**RTL6 (Retrotransposon Gag-like protein 6), Homo sapiens**

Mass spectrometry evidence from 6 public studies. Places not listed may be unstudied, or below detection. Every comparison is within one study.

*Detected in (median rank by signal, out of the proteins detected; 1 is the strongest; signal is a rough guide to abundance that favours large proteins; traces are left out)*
aortic smooth muscle cells | rank 1100 of 5300 (1 study)
U2OS cells | rank 5200 of 8700 (1 study)

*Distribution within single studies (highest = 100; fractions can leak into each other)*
MOLT-17 cells 100, MOLT-14 cells 87, Jurkat cells 83, MOLT-16 cells 50, down to NALM-6 cells 21

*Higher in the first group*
8 uM Bortezomib (4 h) vs untreated, senescent cells — human IMR90 lung fibroblasts — 2.6x (n=4)

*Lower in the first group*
replicative senescence vs proliferative — human IMR90 lung fibroblasts — 1.7x (n=4)
vvDD-IL2 vaccinia virus infection vs mock — human PANC-1 pancreatic carcinoma cells — 1.5x (n=4)
differentiation for 10 days vs undifferentiated, wild type — human SH-SY5Y neuroblastoma cells — 1.7x (n=3)